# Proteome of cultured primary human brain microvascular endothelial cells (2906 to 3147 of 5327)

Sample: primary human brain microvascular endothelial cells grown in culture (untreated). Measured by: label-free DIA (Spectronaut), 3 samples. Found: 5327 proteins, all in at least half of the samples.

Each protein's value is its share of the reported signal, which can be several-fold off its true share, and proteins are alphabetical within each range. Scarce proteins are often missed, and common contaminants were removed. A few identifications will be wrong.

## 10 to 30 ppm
Angio-associated migratory cell protein (AAMP); ATP-binding cassette sub-family B member 6 (ABCB6); Acyl-coenzyme A thioesterase 2, mitochondrial (ACOT2/ACOT1); Malonate--CoA ligase ACSF3, mitochondrial (ACSF3); Activity-dependent neuroprotector homeobox protein (ADNP); Protein argonaute-2 (AGO2); Adenylate kinase isoenzyme 6 (AK6); E3 ubiquitin-protein ligase ARIH1 (ARIH1); Armadillo repeat-containing protein 8 (ARMC8); Activating signal cointegrator 1 complex subunit 2 (ASCC2); ATPase family AAA domain-containing protein 3B (ATAD3B); V-type proton ATPase subunit S1 (ATP6AP1); B-cell receptor-associated protein 29 (BCAP29); Pre-mRNA-splicing factor SPF27 (BCAS2); Bcl-2-like protein 13 (BCL2L13); Myc box-dependent-interacting protein 1 (BIN1); Integrator complex assembly factor BRAT1 (BRAT1).
Protein C10 (C12orf57); C17orf49; Complement C1q tumor necrosis factor-related protein 5 (C1QTNF5); Calmodulin-regulated spectrin-associated protein 2 (CAMSAP2); Caspase-6 (CASP6); Coiled-coil domain-containing protein 25 (CCDC25); CCDC58; Complement decay-accelerating factor (CD55); Cell division cycle protein 16 homolog (CDC16); Cyclin-dependent kinase 4 (CDK4); Centrosomal protein of 170 kDa protein B (CEP170B); Coiled-coil-helix-coiled-coil-helix domain-containing protein 2 (CHCHD2); Charged multivesicular body protein 2a (CHMP2A); Charged multivesicular body protein 2b (CHMP2B); CHURC1-FNTB; CLIP-associating protein 1 (CLASP1); H(+)/Cl(-) exchange transporter 7 (CLCN7).
CCR4-NOT transcription complex subunit 9 (CNOT9); Conserved oligomeric Golgi complex subunit 7 (COG7); COMM domain-containing protein 2 (COMMD2); Carnitine O-palmitoyltransferase 2, mitochondrial (CPT2); Protein disulfide isomerase CRELD2 (CRELD2); Cysteine-rich motor neuron 1 protein (CRIM1); Alpha-catulin (CTNNAL1); Cytochrome b5 (CYB5A); Cytochrome P450 1A1 (CYP1A1); CYFIP-related Rac1 interactor A (CYRIA); DDB1- and CUL4-associated factor 13 (DCAF13); DCN1-like protein 5 (DCUN1D5); ATP-dependent RNA helicase DDX18 (DDX18); ATP-dependent RNA helicase DDX54 (DDX54); Peroxisomal 2,4-dienoyl-CoA reductase [(3E)-enoyl-CoA-producing] (DECR2); Putative DENN domain-containing protein 10 B (DENND10P1/DENND10); DnaJ homolog subfamily C member 21 (DNAJC21).
Dystonin (DST); Dynein light chain Tctex-type 1 (DYNLT1); Protein ecdysoneless homolog (ECD); Enhancer of mRNA-decapping protein 3 (EDC3); EARP and GARP complex-interacting protein 1 (EIPR1); Engulfment and cell motility protein 1 (ELMO1); Elongator complex protein 2 (ELP2); ER membrane protein complex subunit 3 (EMC3); General transcription and DNA repair factor IIH helicase subunit XPD (ERCC2); Exosome complex component RRP46 (EXOSC5); FAS-associated death domain protein (FADD); Protein FAM114A2 (FAM114A2); Fatty acyl-CoA reductase 2 (FAR2); Leucine-rich repeat transmembrane protein FLRT2 (FLRT2); Vascular endothelial growth factor receptor 3 (FLT4); FLYWCH family member 2 (FLYWCH2); Formin-binding protein 1-like (FNBP1L).
pre-rRNA 2'-O-ribose RNA methyltransferase FTSJ3 (FTSJ3); Polypeptide N-acetylgalactosaminyltransferase 6 (GALNT6); Transcriptional repressor p66-alpha (GATAD2A); Glutaryl-CoA dehydrogenase, mitochondrial (GCDH); GIMAP1-GIMAP5; ARF GTPase-activating protein GIT2 (GIT2); Glycosylated lysosomal membrane protein (GLMP); Glutaredoxin-related protein 5, mitochondrial (GLRX5); Glycolipid transfer protein (GLTP); Golgi integral membrane protein 4 (GOLIM4); Glycogen synthase kinase-3 beta (GSK3B); General transcription factor IIE subunit 1 (GTF2E1); Histone H1.10 (H1-10); Guanosine-3',5'-bis(diphosphate) 3'-pyrophosphohydrolase MESH1 (HDDC3); Huntingtin-interacting protein 1 (HIP1); HLA class I histocompatibility antigen, B alpha chain (HLA-B); Heparan sulfate 2-O-sulfotransferase 1 (HS2ST1).
HSPE1-MOB4; Huntingtin (HTT); Isoamyl acetate-hydrolyzing esterase 1 homolog (IAH1); Interleukin-18 receptor 1 (IL18R1); Interferon regulatory factor 3 (IRF3); Uncharacterized protein KIAA2013 (KIAA2013); Chromosome-associated kinesin KIF4B (KIF4B); Kinesin light chain 2 (KLC2); Laminin subunit beta-2 (LAMB2); Ragulator complex protein LAMTOR2 (LAMTOR2); Inner nuclear membrane protein Man1 (LEMD3); DNA ligase 1 (LIG1); DISP complex protein LRCH3 (LRCH3); Low-density lipoprotein receptor-related protein 10 (LRP10); Protein LSM12 (LSM12); LYR motif-containing protein 4 (LYRM4); Protein LZIC (LZIC).
Mitotic spindle assembly checkpoint protein MAD2A (MAD2L1); Dual specificity mitogen-activated protein kinase kinase 1 (MAP2K1); Mitogen-activated protein kinase 14 (MAPK14); MAP kinase-activated protein kinase 2 (MAPKAPK2); Mediator of RNA polymerase II transcription subunit 15 (MED15); Mitochondrial fission factor (MFF); Multiple inositol polyphosphate phosphatase 1 (MINPP1); Myelin protein zero-like protein 1 (MPZL1); Large ribosomal subunit protein bL27m (MRPL27); Large ribosomal subunit protein uL3m (MRPL3); Large ribosomal subunit protein mL49 (MRPL49); Large ribosomal subunit protein mL53 (MRPL53); Large ribosomal subunit protein mL66 (MRPS18A); Ribosome-recycling factor, mitochondrial (MRRF); Protein misato homolog 1 (MSTO1); ATP synthase F(0) complex subunit 8 (MT-ATP8); Phosphatidylinositol-3,5-bisphosphate 3-phosphatase MTMR2 (MTMR2).
Nucleus accumbens-associated protein 1 (NACC1); Asparaginyl-tRNA synthetase (NARS2); Neuron navigator 1 (NAV1); Condensin complex subunit 2 (NCAPH); Nuclear distribution protein nudE homolog 1 (NDE1); Protein NDRG3 (NDRG3); NADH dehydrogenase [ubiquinone] 1 beta subcomplex subunit 5, mitochondrial (NDUFB5); Negative elongation factor E (NELFE); Nuclear factor related to kappa-B-binding protein (NFRKB); Nidogen-2 (NID2); 60S ribosome subunit biogenesis protein NIP7 homolog (NIP7); 60S ribosomal export protein NMD3 (NMD3); Glycylpeptide N-tetradecanoyltransferase 2 (NMT2); Nucleolar protein 11 (NOL11); Nucleolar protein 16 (NOP16); GTPase NRas (NRAS); Oxysterol-binding protein-related protein 8 (OSBPL8).
P2X purinoceptor 4 (P2RX4); Phosphofurin acidic cluster sorting protein 1 (PACS1); RNA polymerase II-associated factor 1 homolog (PAF1); Propionyl-CoA carboxylase beta chain, mitochondrial (PCCB); Pericentriolar material 1 protein (PCM1); Phosducin-like protein (PDCL); Pyruvate dehydrogenase protein X component, mitochondrial (PDHX); Platelet endothelial aggregation receptor 1 (PEAR1); Peflin (PEF1); Pleckstrin homology-like domain family B member 2 (PHLDB2); Phosphatidylinositol 4-kinase alpha (PI4KA); Phosphatidylinositol 3-kinase catalytic subunit type 3 (PIK3C3); Phosphatidylinositol 5-phosphate 4-kinase type-2 alpha (PIP4K2A); Phosphatidylserine decarboxylase proenzyme, mitochondrial (PISD); Phosphatidylinositol transfer protein alpha isoform (PITPNA); Urokinase plasminogen activator surface receptor (PLAUR); Phospholipid phosphatase 3 (PLPP3).
Peptidyl-prolyl cis-trans isomerase-like 4 (PPIL4); Serine/threonine-protein phosphatase 2A 56 kDa regulatory subunit delta isoform (PPP2R5D); Pre-mRNA-splicing factor 38A (PRPF38A); PSME3-interacting protein (PSME3IP1); Phosphatidylserine synthase 1 (PTDSS1); Pentraxin-related protein PTX3 (PTX3); Transcriptional regulator protein Pur-beta (PURB); Apoptosis-associated speck-like protein containing a CARD (PYCARD); Partner of Y14 and mago (PYM1); Glutaminyl-peptide cyclotransferase-like protein (QPCTL); Queuine tRNA-ribosyltransferase accessory subunit 2 (QTRT2); Ras-related protein Rab-4B (RAB4B); Rab GTPase-binding effector protein 1 (RABEP1); Guanine nucleotide exchange factor MSS4 (RABIF); Rab-like protein 6 (RABL6); RNA-binding protein 27 (RBM27); RNA-binding protein 28 (RBM28).
RNA 3'-terminal phosphate cyclase-like protein (RCL1); Retinol dehydrogenase 13 (RDH13); Retinol dehydrogenase 14 (RDH14); Replication factor C subunit 3 (RFC3); E3 ubiquitin-protein ligase RNF14 (RNF14); E3 ubiquitin-protein ligase RNF181 (RNF181); Ribosome production factor 2 homolog (RPF2); SCY1-like protein 2 (SCYL2); Protein adenylyltransferase SelO, mitochondrial (SELENOO); Semaphorin-6B (SEMA6B); Selenide, water dikinase 1 (SEPHS1); Septin-10 (SEPTIN10); Serine incorporator 1 (SERINC1); N-sulphoglucosamine sulphohydrolase (SGSH); SH3 domain-containing kinase-binding protein 1 (SH3KBP1); Leucine-rich repeat protein SHOC-2 (SHOC2); Protein Shroom2 (SHROOM2).
Protein Shroom4 (SHROOM4); NAD-dependent protein deacetylase sirtuin-2 (SIRT2); Proton-coupled zinc antiporter SLC30A1 (SLC30A1); SLC35A4; Stromal membrane-associated protein 1 (SMAP1); SNARE-associated protein Snapin (SNAPIN); Sterol O-acyltransferase 1 (SOAT1); Sperm-associated antigen 7 (SPAG7); Spastin (SPAST); Spermatogenesis-associated serine-rich protein 2 (SPATS2); Protein spinster homolog 1 (SPNS1); Signal peptide peptidase-like 2B (SPPL2B); Proto-oncogene tyrosine-protein kinase Src (SRC); Splicing regulatory glutamine/lysine-rich protein 1 (SREK1); SRSF protein kinase 1 (SRPK1); Syntaxin-3 (STX3); Syntaxin-5 (STX5).
Synaptojanin-2 (SYNJ2); F-box-like/WD repeat-containing protein TBL1XR1 (TBL1XR1); FAST kinase domain-containing protein 4 (TBRG4); Telomerase protein component 1 (TEP1); Testis-expressed protein 264 (TEX264); Mitochondrial import inner membrane translocase subunit Tim10 (TIMM10); Mitochondrial import inner membrane translocase subunit Tim8 B (TIMM8B); Tubulointerstitial nephritis antigen-like (TINAGL1); Protein kish-A (TMEM167A); Transmembrane protein 256 (TMEM256); Transportin-3 (TNPO3); DNA topoisomerase 2-alpha (TOP2A); Torsin-1A (TOR1A); Thiopurine S-methyltransferase (TPMT); Trafficking protein particle complex subunit 5 (TRAPPC5); U5 small nuclear ribonucleoprotein TSSC4 (TSSC4); Tubulin alpha-4A chain (TUBA4A).
Ubiquitin-conjugating enzyme E2 H (UBE2H); Ubiquitin-conjugating enzyme E2 R2 (UBE2R2); Ubiquitin conjugation factor E4 A (UBE4A); Ubiquitin-like domain-containing CTD phosphatase 1 (UBLCP1); Ubiquilin-2 (UBQLN2); UBX domain-containing protein 7 (UBXN7); E3 ubiquitin-protein ligase UHRF2 (UHRF2); Ubiquitin carboxyl-terminal hydrolase 48 (USP48); Ubiquitin carboxyl-terminal hydrolase 8 (USP8); U3 small nucleolar RNA-associated protein 18 homolog (UTP18); Protein VAC14 homolog (VAC14); Vacuolar protein-sorting-associated protein 25 (VPS25); Vacuolar protein sorting-associated protein 26B (VPS26B); Vacuolar protein sorting-associated protein 28 homolog (VPS28); Vacuolar protein-sorting-associated protein 36 (VPS36); von Willebrand factor A domain-containing protein 5A (VWA5A); pre-mRNA 3' end processing protein WDR33 (WDR33).
WW domain-containing transcription regulator protein 1 (WWTR1); Transcriptional repressor protein YY1 (YY1); Zinc finger CCCH domain-containing protein 11A (ZC3H11A); Zinc finger CCCH domain-containing protein 18 (ZC3H18).